Title: cmk Cytidylate kinase, Escherichia coli

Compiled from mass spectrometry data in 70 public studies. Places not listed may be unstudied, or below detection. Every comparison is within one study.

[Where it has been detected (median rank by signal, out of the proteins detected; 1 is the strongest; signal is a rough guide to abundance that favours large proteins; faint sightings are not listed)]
cultured cells (Escherichia coli with Escherichia phage hildybeyeler); no. 620 of 2400 (1 study)
biofilm; no. 600 of 2100 (2 studies, 480 to 710)
cultured cells; no. 610 of 1700 (59 studies, middle half 510 to 750)
cultured cells (Escherichia coli with Eggerthella lenta); no. 570 of 1300 (1 study)
cultured cells (Escherichia coli with Escherichia virus T7); no. 850 of 2700 (1 study)
adhered cells; no. 600 of 1000 (1 study)
cultured cells (Escherichia coli with Piromyces finnis); no. 800 of 1600 (1 study)

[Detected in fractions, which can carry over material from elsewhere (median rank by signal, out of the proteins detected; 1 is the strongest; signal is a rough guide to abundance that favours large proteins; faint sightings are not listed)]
cultured cells, insoluble fraction; no. 560 of 2200 (1 study)

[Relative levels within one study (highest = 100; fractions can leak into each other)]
fractions of cultured cells: membrane vesicles, gradient fraction 8 100, membrane vesicles, gradient fraction 11 97, membrane vesicles 95, membranes 92, down to membrane vesicles, gradient fraction 3 39

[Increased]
nitroxoline-resistant mutant M10 vs wild type [Escherichia coli ATCC 25922 grown to early stationary phase in Mueller-Hinton broth]: 1.5× (n=4)
evolved K4Me2 vs K4e parental strain [engineered formatotrophic Escherichia coli K4 strains]: 3.6× (n=3)
EPEC-1 infection (2 h) vs uninfected [human SNU-C5 colorectal cancer cells]: 29× (n=2)
EPEC-2 infection (2 h) vs uninfected [human SNU-C5 colorectal cancer cells]: 21× (n=2)
EPEC-1 TirAA infection (2 h) vs uninfected [human SNU-C5 colorectal cancer cells]: 35× (n=2)

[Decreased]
periplasmic hGH production (DsbA signal peptide) vs empty vector [Escherichia coli W3110 Δrha cells carrying a rhamnose-inducible expression vector, grown in LB]: 2.3× (n=3)
20S particles vs 30S particles, both in rneΔMTS strain [20S particles from sucrose gradients of Escherichia coli K-12 cells vs 30S ribosomal particles from sucrose gradients of Escherichia coli K-12 cells]: 4.1× (n=3)
sdsR deletion vs wild type [Escherichia coli K-12 MG1655 cells grown in Gutnick minimal medium and nitrogen-starved for 24 h]: 1.3× (n=3)
evolved K4Me1 vs K4e parental strain, during mevalonate production [engineered formatotrophic Escherichia coli K4 strains carrying the mevalonate pathway plasmid]: 2.5× (n=4)
evolved K4Me2 vs K4e parental strain, during mevalonate production [engineered formatotrophic Escherichia coli K4 strains carrying the mevalonate pathway plasmid]: 1.8× (n=4)

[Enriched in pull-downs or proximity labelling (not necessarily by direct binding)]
Ap3A photoaffinity probe vs probe with excess unlabeled Ap3A competitor [streptavidin pull-downs from wild-type Escherichia coli cell lysate]: 23× (n=3)
Resc4 pull-down vs column without bait [soluble lysate of Escherichia coli on Ni-NTA columns]: 4.9× (n=2)